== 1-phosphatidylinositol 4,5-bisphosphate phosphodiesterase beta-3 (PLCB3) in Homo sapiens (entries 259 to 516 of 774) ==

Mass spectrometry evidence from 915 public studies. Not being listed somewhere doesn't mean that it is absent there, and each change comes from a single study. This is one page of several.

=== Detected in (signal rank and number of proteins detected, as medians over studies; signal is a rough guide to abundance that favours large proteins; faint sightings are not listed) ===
* endothelial colony forming cells: no. 2500 of 8300 (1 study)
* Kasumi-1 cells: no. 1800 of 4500 (3 studies, 860 to 2200)
* colon: no. 1800 of 4400 (6 studies, 1200 to 2200)
* SQ20B cells: no. 1600 of 3200 (1 study)
* HPDE cells: no. 1400 of 2500 (1 study)
* MelJuSo cells: no. 2200 of 6700 (1 study)
* NCI-H292 cells: no. 2100 of 6000 (1 study)
* kidney tubulointerstitium: no. 2300 of 6800 (1 study)
* EBC-1 cells: no. 2300 of 7100 (1 study)
* Ewing sarcoma cells: no. 2400 of 7300 (1 study)
* A549 cells (Homo sapiens with Influenza A virus): no. 2300 of 7100 (4 studies, 1700 to 3400)
* iPSC-derived astrocytes (Homo sapiens with JC polyomavirus): no. 2400 of 7600 (1 study)
* coronary artery endothelial cells: no. 1900 of 4700 (3 studies, 1500 to 2000)
* low-grade serous ovarian carcinoma cell lines: no. 2100 of 5500 (1 study)
* EGI-1 cells: no. 2100 of 5800 (1 study)
* iPSC-derived cardiomyocytes: no. 2200 of 6400 (4 studies, 1500 to 3400)
* breast tumor: no. 2000 of 4900 (3 studies, 1400 to 2700)
* fibroblasts (Homo sapiens with Human betaherpesvirus 5): no. 2300 of 6900 (1 study)
* HPNE cells: no. 2000 of 4900 (1 study)
* DLD-1 cells: no. 1700 of 3800 (9 studies, middle half 1700 to 2300)
* limbal epithelial stem cells: no. 1800 of 4100 (1 study)
* Capan-2 cells: no. 1700 of 3700 (2 studies, 1400 to 2100)
* JHOC-5 cells: no. 2400 of 6900 (2 studies, 2200 to 2500)
* Hep3B2.1-7 cells: no. 2300 of 6600 (1 study)
* HGEK-16 gingival keratinocytes (Homo sapiens with Aggregatibacter aphrophilus): no. 1600 of 3300 (1 study)
* cerebellum: no. 1700 of 3500 (2 studies, 1600 to 1800)
* esophageal epithelium: no. 1400 of 2500 (1 study)
* MFM223 and MDA-MB-231 cells: no. 2400 of 6900 (1 study)
* trophoblast stem cells: no. 2100 of 5200 (2 studies, 1400 to 2700)
* mature monocyte-derived dendritic cells: no. 1800 of 3800 (1 study)
* C-28/I2 cells: no. 1800 of 3800 (1 study)
* epithelial cells: no. 1500 of 2900 (1 study)
* IMR-90 cells: no. 2500 of 7500 (1 study)
* naive pluripotent stem cells: no. 1900 of 4300 (1 study)
* HEK293 Flp-In cells: no. 2700 of 8400 (1 study)
* BT-20 cells: no. 2300 of 6000 (2 studies, 2000 to 2500)
* MEL202 R625G-DEG cells: no. 2600 of 7900 (1 study)
* MEG-01 cells: no. 2500 of 7300 (2 studies, 2200 to 2800)
* bone marrow mesenchymal stromal cells: no. 2300 of 5800 (1 study)
* medulloblastoma: no. 2600 of 7700 (2 studies, 2300 to 2800)
* U937 cells: no. 2300 of 5800 (5 studies, 1100 to 2800)
* MKL-1 cells (Homo sapiens with Merkel cell polyomavirus): no. 1800 of 3900 (1 study)
* Calu-3 cells (Homo sapiens with Severe acute respiratory syndrome coronavirus 2): no. 2500 of 7400 (4 studies, 1200 to 3900)
* SNU-387 cells: no. 2400 of 6300 (2 studies, 1700 to 3000)
* foreskin fibroblasts: no. 1600 of 3000 (3 studies, 1100 to 2000)
* SW620 cells: no. 2400 of 6800 (3 studies, 1200 to 3700)
* HSMM-C3 cells: no. 1900 of 4100 (1 study)
* tumor pericytes: no. 2200 of 5600 (1 study)
* HCA2 fibroblasts: no. 1300 of 2000 (1 study)
* pancreatic cancer cell lines: no. 1800 of 3500 (1 study)
* GSC456 glioblastoma stem cells: no. 2500 of 7000 (1 study)
* skin organoid epidermis: no. 2500 of 7100 (1 study)
* monocyte-derived macrophages: no. 2300 of 5800 (5 studies, 1500 to 3500)
* HCT-15 cells: no. 2300 of 5900 (2 studies, 1900 to 2700)
* UT-7 cells: no. 2300 of 5900 (1 study)
* low-grade serous ovarian cancer cells: no. 1800 of 3400 (1 study)
* HGEK-16 gingival keratinocytes (Homo sapiens with Aggregatibacter aphrophilus with Aggregatibacter actinomycetemcomitans): no. 1700 of 3300 (1 study)
* neural stem cells: no. 2800 of 8400 (2 studies, 2700 to 2800)
* DKFZ-BT40 cells: no. 2300 of 5600 (1 study)
* SK-MEL-239 cells: no. 2100 of 4700 (1 study)
* synovial fibroblasts: no. 2300 of 6000 (1 study)
* synovial membrane: no. 2500 of 7000 (1 study)
* monocyte-derived mature dendritic cells (Homo sapiens with Human alphaherpesvirus 1): no. 1900 of 3900 (1 study)
* HT-1080 cells: no. 2500 of 6600 (4 studies, 2100 to 3400)
* HPAC cells: no. 1500 of 2400 (1 study)
* metastatic pancreatic ductal adenocarcinoma tumor: no. 2600 of 7000 (1 study)
* K562 cells: no. 2500 of 6500 (18 studies, middle half 2000 to 3000)
* RD cells: no. 2700 of 7700 (2 studies, 2200 to 3200)
* macrophages: no. 1900 of 3900 (1 study)
* SNU-423 cells: no. 2500 of 6600 (1 study)
* PeTa cells: no. 1900 of 3700 (1 study)
* iPSC-derived myoblasts: no. 2300 of 5700 (1 study)
* DKFZ-BT66 cells: no. 2300 of 5700 (1 study)
* trophectoderm stem cells: no. 1700 of 3000 (1 study)
* A431/CCKBR cells: no. 1900 of 3500 (1 study)
* stratum corneum: no. 1900 of 3500 (1 study)
* medulloblastoma tumor: no. 2900 of 8300 (1 study)
* induced neurons: no. 2800 of 7600 (3 studies, 2000 to 3400)
* iPSC-derived cortical neurons: no. 2300 of 5500 (2 studies, 1800 to 2900)
* glioblastoma cells: no. 2700 of 7200 (3 studies, 1100 to 2800)
* ME-1 cells: no. 2400 of 5800 (1 study)
* HGEK-16 gingival keratinocytes (Homo sapiens with Aggregatibacter actinomycetemcomitans): no. 1800 of 3300 (1 study)
* coronary artery smooth muscle cells: no. 1900 of 3600 (2 studies, 1700 to 2100)
* rectal cancer: no. 2000 of 4000 (1 study)
* A375 cells: no. 2500 of 6000 (13 studies, middle half 1700 to 3100)
* aortic smooth muscle cells: no. 2300 of 5300 (1 study)
* adrenal gland: no. 2700 of 6900 (2 studies, 2600 to 2700)
* HGEK-16 gingival keratinocytes: no. 1800 of 3100 (1 study)
* HaCaT cells (Homo sapiens with Human alphaherpesvirus 1): no. 2400 of 5800 (1 study)
* uterine fluid: no. 1600 of 2400 (1 study)
* ERα-CALUX cells: no. 2200 of 4700 (1 study)
* HMC3 cells: no. 2900 of 8100 (2 studies, 2400 to 3400)
* A673 cells: no. 2500 of 5900 (2 studies, 1900 to 3100)
* THP-1 cells: no. 2300 of 4800 (11 studies, middle half 1800 to 2400)
* MKN cells: no. 1500 of 2200 (1 study)
* monocyte-derived mature dendritic cells: no. 2000 of 3900 (1 study)
* monocyte-derived mature dendritic cells (Homo sapiens with Human alphaherpesvirus 2): no. 2000 of 3900 (1 study)
* HEK293A cells: no. 2100 of 4400 (1 study)
* spleen: no. 1800 of 3200 (1 study)
* QBI-293 cells: no. 2700 of 7000 (1 study)
* Flp-In T-REx 293 cells: no. 3000 of 8300 (1 study)
* SW480 cells: no. 2700 of 6900 (7 studies, 750 to 3300)
* A549 cells: no. 2700 of 6900 (21 studies, middle half 2200 to 3200)
* mature monocyte-derived dendritic cells (Homo sapiens with human herpesvirus 1): no. 2000 of 3800 (1 study)
* kidney organoids: no. 2100 of 4200 (1 study)
* lung: no. 2500 of 5800 (5 studies, 1700 to 3400)
* mature monocyte-derived dendritic cells (Homo sapiens with human herpesvirus 2): no. 2000 of 3800 (1 study)
* RPTEC/TERT1 cells: no. 1900 of 3300 (2 studies, 1800 to 2000)
* AC16 cells (Homo sapiens with Severe acute respiratory syndrome coronavirus 2): no. 2200 of 4400 (1 study)
* Ishikawa cells: no. 2800 of 6800 (1 study)
* TT cells: no. 3000 of 8100 (1 study)
* SET-2 cells: no. 2600 of 5900 (1 study)
* myotubes: no. 2300 of 4800 (1 study)
* HEK293T cells (Homo sapiens with Severe acute respiratory syndrome coronavirus 2): no. 2400 of 5200 (1 study)
* urothelial tumor cells: no. 2100 of 3700 (1 study)
* skin: no. 2300 of 4700 (5 studies, 580 to 2900)
* breast: no. 2700 of 6600 (2 studies, 1900 to 3600)
* stem cell-derived cardiomyocyte aggregates: no. 2100 of 4000 (1 study)
* pancreatic islets: no. 2300 of 4700 (1 study)
* PL45 cells: no. 1700 of 2500 (1 study)
* HEK293T cells: no. 2900 of 7000 (22 studies, middle half 2400 to 3600)
* cholangiocytes: no. 2900 of 7500 (1 study)
* NCI-H660 cells: no. 3300 of 9500 (1 study)
* glioma stem cells: no. 2900 of 7000 (3 studies, 2000 to 3600)
* skeletal muscle myotubes: no. 2000 of 3400 (2 studies, 1700 to 2300)
* SCaBER cells: no. 2500 of 5400 (1 study)
* induced hepatocytes: no. 2600 of 5900 (1 study)
* peripheral blood mononuclear cells: no. 2700 of 6300 (3 studies, 2100 to 3100)
* hepatic progenitor cells: no. 2000 of 3400 (1 study)
* Huh1 cells: no. 2600 of 5900 (2 studies, 1500 to 3800)
* JJN-3 cells: no. 3200 of 8400 (1 study)
* heart left ventricle: no. 2600 of 5500 (3 studies, 1400 to 3700)
* WPMY-1 cells: no. 1900 of 3100 (1 study)
* HCC1937 cells: no. 2200 of 4100 (1 study)
* OCI cells: no. 1800 of 2600 (1 study)
* SW48 cells: no. 2000 of 3400 (1 study)
* myoblasts: no. 2000 of 3400 (1 study)
* myoblasts (Homo sapiens with Zika virus): no. 2000 of 3300 (1 study)
* cultured cancer cells: no. 3200 of 8300 (1 study)
* NCI-H2030 cells: no. 2600 of 5600 (2 studies, 2500 to 2700)
* MV4-11 cells: no. 3000 of 7000 (4 studies, 2400 to 3900)
* iPSC-derived microglia: no. 2900 of 6700 (2 studies, 2400 to 3400)
* BT40 cells: no. 2400 of 4600 (1 study)
* THP-1 cells (Homo sapiens with Semliki Forest virus): no. 2500 of 4900 (1 study)
* A375R cells: no. 2700 of 5600 (1 study)
* CHME3 cells: no. 2200 of 3800 (1 study)
* cerebral organoids: no. 2900 of 6500 (6 studies, 1500 to 3900)
* OVCAR-3 cells: no. 3300 of 8700 (2 studies, 2500 to 4200)
* SKM-1 cells: no. 2800 of 6000 (1 study)
* MOLM-13 cells: no. 3100 of 7600 (2 studies, 3000 to 3200)
* Burkitt lymphoma tumor: no. 2500 of 4900 (1 study)
* liver metastasis: no. 3000 of 7000 (1 study)
* Huh7 cells (Homo sapiens with SARS coronavirus): no. 2900 of 6500 (1 study)
* HFF-1 cells (Homo sapiens with Monkeypox virus): no. 2000 of 3000 (1 study)
* HK-2 cells (Homo sapiens with Severe acute respiratory syndrome coronavirus 2): no. 2400 of 4300 (1 study)
* kidney cortex: no. 2900 of 6200 (1 study)
* H460 cells: no. 2900 of 6500 (1 study)
* CD34+ hematopoietic stem/progenitor cells: no. 3000 of 7000 (1 study)
* HLE-B3 cells: no. 2500 of 4600 (1 study)
* HEK293 cells: no. 3100 of 7100 (30 studies, middle half 2100 to 3400)
* SEM cells: no. 3300 of 8100 (1 study)
* pancreatic ductal adenocarcinoma xenograft (Homo sapiens with Mus musculus): no. 1900 of 2800 (1 study)
* Huh7 cells: no. 3200 of 7500 (8 studies, middle half 2000 to 3900)
* UPMM3 cells: no. 2100 of 3200 (1 study)
* A549 cells (Homo sapiens with Human adenovirus C serotype 5): no. 2800 of 5600 (1 study)
* LM3 cells: no. 2700 of 5300 (1 study)
* prefrontal cortex: no. 3400 of 8500 (1 study)
* pluripotent stem cell-derived neurons: no. 2400 of 4100 (1 study)
* Mono-Mac-6 cells: no. 2900 of 6000 (1 study)
* tonsil: no. 2600 of 5000 (1 study)
* AC16 cells: no. 3000 of 6500 (2 studies, 2800 to 3200)
* MM6 cells: no. 2900 of 5900 (1 study)
* brainstem organoids: no. 2100 of 3000 (1 study)
* 92-1 cells: no. 2100 of 2900 (1 study)
* brain: no. 2900 of 5700 (2 studies, 2800 to 3000)
* JSQ-3 cells: no. 2200 of 3300 (1 study)
* pancreatic tumor epithelium: no. 2100 of 3200 (1 study)
* UPMM2 cells: no. 2100 of 3000 (1 study)
* OCI-AML3 cells: no. 2500 of 4300 (3 studies, 2100 to 2600)
* cultured adipocytes: no. 3000 of 6000 (1 study)
* paraganglioma: no. 2200 of 3500 (1 study)
* oral squamous cell carcinoma: no. 2600 of 4600 (1 study)
* H226 cells: no. 2200 of 3100 (1 study)
* LNCaP AI cells: no. 3200 of 6700 (1 study)
* tumor: no. 3000 of 6200 (1 study)
* lung adenocarcinoma cells: no. 3300 of 7100 (2 studies, 2800 to 3800)
* SK-N-BE(2) cells: no. 3100 of 6600 (2 studies, 2900 to 3400)
* H4 cells: no. 2800 of 5100 (1 study)
* NCI-H838 cells: no. 2200 of 3100 (1 study)
* Jurkat cells: no. 3400 of 7500 (9 studies, middle half 2800 to 4000)
* Huh7 cells (Homo sapiens with MERS coronavirus): no. 3200 of 6900 (1 study)
* OV81.2 cells: no. 3300 of 7200 (1 study)
* bone marrow mesenchymal progenitor cells: no. 2300 of 3500 (1 study)
* colorectal adenoma: no. 2800 of 5200 (2 studies, 2800 to 2900)
* neural progenitor cells: no. 3400 of 7500 (2 studies, 2800 to 4100)
* ovarian tumor: no. 3400 of 7300 (3 studies, 2900 to 3800)
* pelvis bone marrow: no. 2900 of 5500 (1 study)
* PLB-985 cells: no. 3100 of 5900 (1 study)
* meibomian gland carcinoma cells: no. 2500 of 3800 (1 study)
* melanoma: no. 3500 of 7400 (2 studies, 2900 to 4000)
* T2 cells: no. 2800 of 4700 (1 study)
* HEL cells: no. 3000 of 5500 (1 study)
* AML cells: no. 3000 of 5700 (3 studies, 1900 to 3100)
* WaGa cells (Homo sapiens with Merkel cell polyomavirus): no. 2500 of 4000 (1 study)
* 293T cells: no. 3500 of 7600 (1 study)
* blood neutrophils: no. 2700 of 4500 (2 studies, 2200 to 3300)
* 293T cells (Homo sapiens with Severe acute respiratory syndrome coronavirus 2): no. 3500 of 7600 (1 study)
* Calu-3 cells: no. 3500 of 7400 (2 studies, 3200 to 3800)
* WM239A cells: no. 3500 of 7200 (1 study)
* OCI-AML2 cells: no. 3000 of 5200 (2 studies, 2900 to 3000)
* iPSC-derived midbrain progenitor cells: no. 3400 of 6700 (1 study)
* HFF cells infected with parasites (Toxoplasma gondii with Homo sapiens): no. 2600 of 4000 (1 study)
* neuroblastoma cells: no. 2500 of 3800 (1 study)
* NCI-H929 cells: no. 3800 of 8500 (1 study)
* cortical organoids: no. 2900 of 4900 (3 studies, 2500 to 3000)
* liver: no. 2800 of 4700 (4 studies, 1900 to 3500)
* granulosa cells: no. 3000 of 5200 (2 studies, 2700 to 3300)
* A549-ACE2 cells: no. 3200 of 5700 (3 studies, 1400 to 3300)
* intermediate monocytes: no. 2700 of 4100 (1 study)
* thoracic aorta: no. 3500 of 6800 (1 study)
* KG-1a cells: no. 3300 of 6000 (1 study)
* A549-ACE2 cells (Homo sapiens with Severe acute respiratory syndrome coronavirus 2): no. 3200 of 5700 (3 studies, 1400 to 3300)
* germinal vesicle oocytes: no. 3300 of 6000 (1 study)
* A549-ACE2 cells (Homo sapiens with Severe acute respiratory syndrome-related coronavirus): no. 3200 of 5700 (1 study)
* MDA-MB-415 cells: no. 2700 of 4000 (1 study)
* skeletal muscle: no. 3000 of 5100 (1 study)
* craniopharyngioma: no. 3100 of 5300 (1 study)
* iPSC-derived neurons: no. 3600 of 6900 (5 studies, 1500 to 3900)
* blastocyst: no. 3300 of 5800 (1 study)
* LPS141 cells: no. 3500 of 6600 (1 study)
* LP-1 cells: no. 3900 of 8100 (1 study)
* OPM-2 cells: no. 3900 of 8100 (1 study)
* pelvis: no. 3200 of 5400 (1 study)
* pancreatic neuroendocrine neoplasm: no. 3600 of 7000 (1 study)
* telencephalic organoids: no. 3300 of 5900 (1 study)
* kidney: no. 3200 of 5400 (2 studies, 2900 to 3500)
* DAOY cells: no. 3600 of 7000 (1 study)
* skull bone marrow: no. 2900 of 4300 (1 study)
* 2-cell embryo: no. 3400 of 6100 (1 study)
* Panc-1 cells: no. 3700 of 7200 (4 studies, 320 to 4400)
* head and neck squamous cell carcinoma tumor: no. 4200 of 9200 (1 study)
* lung tumor: no. 3400 of 5900 (2 studies, 1800 to 4900)
* SIG-M5 cells: no. 3400 of 5800 (1 study)
* PL-21 cells: no. 3300 of 5700 (1 study)
* Mast97 cells: no. 4100 of 8700 (1 study)
* proximal tubular epithelial cells: no. 3500 of 6400 (1 study)
* T-REx-293 cells: no. 4200 of 8900 (1 study)
* OCI-AML5 cells: no. 3400 of 5900 (1 study)
* microglia: no. 3800 of 7200 (1 study)
* Huh7 cells (Homo sapiens with Severe acute respiratory syndrome coronavirus 2): no. 3900 of 7600 (1 study)
* KCNR cells: no. 4300 of 8700 (1 study)
* AGS cells: no. 3300 of 5300 (3 studies, 1900 to 3400)
* urinary bladder: no. 3100 of 4600 (1 study)
* right atrium: no. 3300 of 5200 (2 studies, 2900 to 3700)
* iPSC-derived dopaminergic neurons: no. 4300 of 8800 (1 study)
* vertebra: no. 3500 of 5700 (1 study)
* JeKo-1 cells: no. 3400 of 5500 (1 study)
* HepG2 cells: no. 4100 of 7700 (13 studies, middle half 3400 to 4300)